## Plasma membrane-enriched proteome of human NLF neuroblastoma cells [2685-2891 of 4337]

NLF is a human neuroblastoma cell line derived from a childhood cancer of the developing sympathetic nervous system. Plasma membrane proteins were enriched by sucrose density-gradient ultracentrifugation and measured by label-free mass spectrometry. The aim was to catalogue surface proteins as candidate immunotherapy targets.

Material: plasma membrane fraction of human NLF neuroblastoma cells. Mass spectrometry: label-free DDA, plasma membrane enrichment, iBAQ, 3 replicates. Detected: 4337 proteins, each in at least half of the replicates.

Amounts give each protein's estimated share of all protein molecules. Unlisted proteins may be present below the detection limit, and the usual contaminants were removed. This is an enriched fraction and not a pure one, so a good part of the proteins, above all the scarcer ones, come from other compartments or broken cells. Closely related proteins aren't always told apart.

Gene name	Protein name	Amount (ppm)
SDC3	Syndecan-3	11
MRPL3	Large ribosomal subunit protein uL3m	11
RNF13	E3 ubiquitin-protein ligase RNF13	11
EIF3J	Eukaryotic translation initiation factor 3 subunit J	11
TPCN1	Two pore channel protein 1	11
SLC25A46	Mitochondrial outer membrane protein SLC25A46	11
STAT1	Signal transducer and activator of transcription 1-alpha/beta	11
EXOC3	Exocyst complex component 3	11
SLC25A15	Mitochondrial ornithine transporter 1	11
THRAP3	Thyroid hormone receptor-associated protein 3	11
RPF2	Ribosome production factor 2 homolog	11
CNTNAP2	Contactin-associated protein-like 2	11
NUDT21	Cleavage and polyadenylation specificity factor subunit 5	11
TMEM164	Transmembrane protein 164	11
OPA3	Optic atrophy 3 protein	11
SLC37A3	Sugar phosphate exchanger 3	11
EIF2AK2	Interferon-induced, double-stranded RNA-activated protein kinase	11
PDLIM7	PDZ and LIM domain protein 7	11
TSPAN9	Tetraspanin-9	11
RPS6KA3	Ribosomal protein S6 kinase alpha-3	11
MAGEA4	Melanoma-associated antigen 4	11
STK39	STE20/SPS1-related proline-alanine-rich protein kinase	11
OGFOD3	2-oxoglutarate and iron-dependent oxygenase domain-containing protein 3	11
ARSB	Arylsulfatase B	11
MPRIP	Myosin phosphatase Rho-interacting protein	11
APEH	Acylamino-acid-releasing enzyme	11
DHODH	Dihydroorotate dehydrogenase (quinone), mitochondrial	11
ZC3HAV1	Zinc finger CCCH-type antiviral protein 1	11
HMGN1	Non-histone chromosomal protein HMG-14	11
ADGRA2	Adhesion G protein-coupled receptor A2	11
P3H3	Prolyl 3-hydroxylase 3	11
AP1S2	AP-1 complex subunit sigma-2	11
LRRC8E	Volume-regulated anion channel subunit LRRC8E	11
POLDIP3	Polymerase delta-interacting protein 3	11
MZT2B/MZT2A	Mitotic-spindle organizing protein 2B	11
POFUT2	GDP-fucose protein O-fucosyltransferase 2	11
FAM234B	Protein FAM234B	11
TMIGD2	Transmembrane and immunoglobulin domain-containing protein 2	11
GSK3B	Glycogen synthase kinase-3 beta	11
ASAP1	Arf-GAP with SH3 domain, ANK repeat and PH domain-containing protein 1	11
TMOD1	Tropomodulin-1	11
SMS	Spermine synthase	11
TRIM25	E3 ubiquitin/ISG15 ligase TRIM25	11
LRP8	Low-density lipoprotein receptor-related protein 8	11
COA1	Cytochrome c oxidase assembly factor 1 homolog	11
LAP3	Cytosol aminopeptidase	11
ST3GAL4	CMP-N-acetylneuraminate-beta-galactosamide-alpha-2,3-sialyltransferase 4	11
SH3BGRL	Adapter SH3BGRL	11
GNL3	Guanine nucleotide-binding protein-like 3	11
ABHD17A	Alpha/beta hydrolase domain-containing protein 17A	11
RCC1	Regulator of chromosome condensation	11
HNRNPH2	Heterogeneous nuclear ribonucleoprotein H2	11
EXOSC6	Exosome complex component MTR3	11
PCDH7	Protocadherin-7	11
VPS33B	Vacuolar protein sorting-associated protein 33B	11
NXF1	Nuclear RNA export factor 1	11
COMMD3	COMM domain-containing protein 3	11
POLR2D	DNA-directed RNA polymerase II subunit RPB4	11
MFSD14B/MFSD14CP	Hippocampus abundant transcript-like protein 1	11
B4GALT3	Beta-1,4-galactosyltransferase 3	11
GLT8D1	Glycosyltransferase 8 domain-containing protein 1	11
EDF1	Endothelial differentiation-related factor 1	11
PPP2R5D	Serine/threonine-protein phosphatase 2A 56 kDa regulatory subunit delta isoform	11
GMPR2	GMP reductase 2	11
CMTR1	Cap-specific mRNA (nucleoside-2'-O-)-methyltransferase 1	11
CHPT1	Cholinephosphotransferase 1	11
RAB11FIP1	Rab11 family-interacting protein 1	11
PAK4	Serine/threonine-protein kinase PAK 4	11
MAT2B	Methionine adenosyltransferase 2 subunit beta	11
TPRG1L	Tumor protein p63-regulated gene 1-like protein	10
BGN	Biglycan	10
EXOSC2	Exosome complex component RRP4	10
ENDOG	Endonuclease G, mitochondrial	10
PKMYT1	Membrane-associated tyrosine- and threonine-specific cdc2-inhibitory kinase	10
AGPAT4	1-acyl-sn-glycerol-3-phosphate acyltransferase delta	10
CDKN2AIPNL	CDKN2AIP N-terminal-like protein	10
ADAM23	Disintegrin and metalloproteinase domain-containing protein 23	10
GK/GK3	Glycerol kinase	10
DNASE1L1	Deoxyribonuclease-1-like 1	10
ACVR2A	Activin receptor type-2A	10
UGDH	UDP-glucose 6-dehydrogenase	10
MRPS26	Small ribosomal subunit protein mS26	10
CCM2	Cerebral cavernous malformations 2 protein	10
COMMD2	COMM domain-containing protein 2	10
COL3A1	Collagen alpha-1(III) chain	10
PRSS12	Neurotrypsin	10
SNRPF	Small nuclear ribonucleoprotein F	10
PRPS2	Ribose-phosphate pyrophosphokinase 2	10
SLC20A2	Sodium-dependent phosphate transporter 2	10
B4GALT7	Beta-1,4-galactosyltransferase 7	10
BAIAP2	BAR/IMD domain-containing adapter protein 2	10
SLC23A2	Solute carrier family 23 member 2	10
NEO1	Neogenin	10
SF1	Splicing factor 1	10
GNPNAT1	Glucosamine 6-phosphate N-acetyltransferase	10
EPHA5	Ephrin type-A receptor 5	10
NPLOC4	Nuclear protein localization protein 4 homolog	10
CRLF3	Cytokine receptor-like factor 3	10
PUM3	Pumilio homolog 3	10
RAC3	Ras-related C3 botulinum toxin substrate 3	10
MORF4L1	Mortality factor 4-like protein 1	10
LPP	Lipoma-preferred partner	10
TOP2B	DNA topoisomerase 2-beta	10
YTHDF2	YTH domain-containing family protein 2	10
EXOSC1	Exosome complex component CSL4	10
NGDN	Neuroguidin	10
CCDC137	Coiled-coil domain-containing protein 137	10
UBA2	SUMO-activating enzyme subunit 2	10
RO60	RNA-binding protein RO60	10
KIF5C	Kinesin heavy chain isoform 5C	10
ADAR	Double-stranded RNA-specific adenosine deaminase	10
FAM219A	Protein FAM219A	10
RAB27A	Ras-related protein Rab-27A	10
PTCH1	Protein patched homolog 1	10
EMG1	Ribosomal RNA small subunit methyltransferase NEP1	10
OSBPL1A	Oxysterol-binding protein-related protein 1	10
TLNRD1	Talin rod domain-containing protein 1	10
SAR1A	Small COPII coat GTPase SAR1A	10
PPP2R5C	Serine/threonine-protein phosphatase 2A 56 kDa regulatory subunit gamma isoform	10
PDXDC1	Pyridoxal-dependent decarboxylase domain-containing protein 1	10
SMN1	Survival motor neuron protein	10
POLR2B	DNA-directed RNA polymerase II subunit RPB2	10
DGKE	Diacylglycerol kinase epsilon	9.9
CPT1C	Palmitoyl thioesterase CPT1C	9.9
RRAGA	Ras-related GTP-binding protein A	9.9
TCEA1	Transcription elongation factor A protein 1	9.9
DENR	Density-regulated protein	9.9
SMARCA4	SWI/SNF-related matrix-associated actin-dependent regulator of chromatin subfamily A member 4	9.9
USP7	Ubiquitin carboxyl-terminal hydrolase 7	9.8
KRIT1	Krev interaction trapped protein 1	9.8
AGPAT5	1-acyl-sn-glycerol-3-phosphate acyltransferase epsilon	9.8
TRHDE	Thyrotropin-releasing hormone-degrading ectoenzyme	9.8
GALNT1	Polypeptide N-acetylgalactosaminyltransferase 1	9.8
KDELR1	ER lumen protein-retaining receptor 1	9.8
ELP1	Elongator complex protein 1	9.8
TAOK1	Serine/threonine-protein kinase TAO1	9.8
PWP2	Periodic tryptophan protein 2 homolog	9.8
RRP12	RRP12-like protein	9.8
JPT2	Jupiter microtubule associated homolog 2	9.8
CHERP	Calcium homeostasis endoplasmic reticulum protein	9.8
PDE3A	cGMP-inhibited 3',5'-cyclic phosphodiesterase 3A	9.8
DEK	Protein DEK	9.7
EIF4G2	Eukaryotic translation initiation factor 4 gamma 2	9.7
DNAJC2	DnaJ homolog subfamily C member 2	9.7
DDX46	Probable ATP-dependent RNA helicase DDX46	9.7
NDRG3	Protein NDRG3	9.7
SRP19	Signal recognition particle 19 kDa protein	9.7
TRA2A	Transformer-2 protein homolog alpha	9.7
SYAP1	Synapse-associated protein 1	9.7
RIC8A	Chaperone Ric-8A	9.7
PPP2R1B	Serine/threonine-protein phosphatase 2A 65 kDa regulatory subunit A beta isoform	9.7
STAMBP	STAM-binding protein	9.6
MAIP1	m-AAA protease-interacting protein 1, mitochondrial	9.6
STK24	Serine/threonine-protein kinase 24	9.6
MIA2	Melanoma inhibitory activity protein 2	9.6
CYFIP2	Cytoplasmic FMR1-interacting protein 2	9.6
C1orf21	Uncharacterized protein C1orf21	9.6
NAA15	N-alpha-acetyltransferase 15, NatA auxiliary subunit	9.6
NCS1	Neuronal calcium sensor 1	9.5
NRP1	Neuropilin-1	9.5
LDLR	Low-density lipoprotein receptor	9.5
TSR1	Pre-rRNA-processing protein TSR1 homolog	9.5
FAF1	FAS-associated factor 1	9.5
TIMP2	Metalloproteinase inhibitor 2	9.5
BAZ1B	Tyrosine-protein kinase BAZ1B	9.5
CACNG4	Voltage-dependent calcium channel gamma-4 subunit	9.4
MRPL19	Large ribosomal subunit protein bL19m	9.3
EXOSC4	Exosome complex component RRP41	9.3
SYNPO2	Synaptopodin-2	9.3
INF2	Inverted formin-2	9.3
NUDT2	Bis(5'-nucleosyl)-tetraphosphatase [asymmetrical]	9.3
QPRT	Nicotinate-nucleotide pyrophosphorylase [carboxylating]	9.3
DGAT1	Diacylglycerol O-acyltransferase 1	9.3
GLCE	D-glucuronyl C5-epimerase	9.2
RRP1B	Ribosomal RNA processing protein 1 homolog B	9.2
RRAGC	Ras-related GTP-binding protein C	9.2
PSMD10	26S proteasome non-ATPase regulatory subunit 10	9.2
CERS1	Ceramide synthase 1	9.2
MAP2K6	Dual specificity mitogen-activated protein kinase kinase 6	9.2
ABHD6	Monoacylglycerol lipase ABHD6	9.2
ANO8	Anoctamin-8	9.2
SHC1	SHC-transforming protein 1	9.2
CRACD	Capping protein-inhibiting regulator of actin dynamics	9.2
AAMP	Angio-associated migratory cell protein	9.2
SAC3D1	SAC3 domain-containing protein 1	9.1
ACSL1	Long-chain-fatty-acid--CoA ligase 1	9.1
GNPTG	N-acetylglucosamine-1-phosphotransferase subunit gamma	9.1
TIMM29	Mitochondrial import inner membrane translocase subunit Tim29	9.1
MRPL1	Large ribosomal subunit protein uL1m	9.1
ETFA	Electron transfer flavoprotein subunit alpha, mitochondrial	9.1
PIP4K2B	Phosphatidylinositol 5-phosphate 4-kinase type-2 beta	9.1
MRPL21	Large ribosomal subunit protein bL21m	9.1
DLG3	Disks large homolog 3	9
NUP85	Nuclear pore complex protein Nup85	9
PYGL	Glycogen phosphorylase, liver form	9
MRPS7	Small ribosomal subunit protein uS7m	9
LRRC4B	Leucine-rich repeat-containing protein 4B	9
TBC1D24	TBC1 domain family member 24	9
FMNL3	Formin-like protein 3	9
NIT2	Omega-amidase NIT2	9
ARL1	ADP-ribosylation factor-like protein 1	9
ATP13A2	Polyamine-transporting ATPase 13A2	8.9
NOC3L	Nucleolar complex protein 3 homolog	8.9
PPME1	Protein phosphatase methylesterase 1	8.9
HSPA13	Heat shock 70 kDa protein 13	8.9
BYSL	Bystin	8.9
SQLE	Squalene monooxygenase	8.9